## Conditioned medium of reprogrammed mouse hepatocytes lacking the secreted kinase VLK (Pkdcc) compared with controls

Vertebrate lonesome kinase (VLK, encoded by Pkdcc) is a tyrosine kinase that is secreted and phosphorylates proteins in the secretory pathway and the extracellular space. Mice lacking Pkdcc in hepatocytes were made by crossing floxed Pkdcc mice with albumin-promoter Cre mice; mice with floxed alleles but no Cre served as controls. Hepatocytes from both genotypes were reprogrammed in culture into progenitor-like cells with Y/A/C (a ROCK, a TGF-β receptor and a GSK3 inhibitor), a treatment that strongly induces VLK expression and secretion. The conditioned media were then compared.

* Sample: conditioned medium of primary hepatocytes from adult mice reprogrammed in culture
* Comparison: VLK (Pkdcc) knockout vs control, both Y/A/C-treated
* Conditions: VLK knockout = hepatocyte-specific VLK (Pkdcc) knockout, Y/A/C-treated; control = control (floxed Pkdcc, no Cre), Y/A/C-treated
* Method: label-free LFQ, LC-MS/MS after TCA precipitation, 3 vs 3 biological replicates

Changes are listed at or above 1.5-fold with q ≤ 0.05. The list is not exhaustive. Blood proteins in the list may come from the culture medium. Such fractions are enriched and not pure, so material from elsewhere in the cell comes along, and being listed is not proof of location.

Of 1461 proteins compared, none was higher and 1 lower in “VLK knockout” than in “control”.

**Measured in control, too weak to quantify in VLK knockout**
Gene,Protein,Replicates detected
Pkdcc,Extracellular tyrosine-protein kinase PKDCC,3/3

VLK itself is found in the medium of control cells and is not detected in that of knockout cells, which confirms the deletion.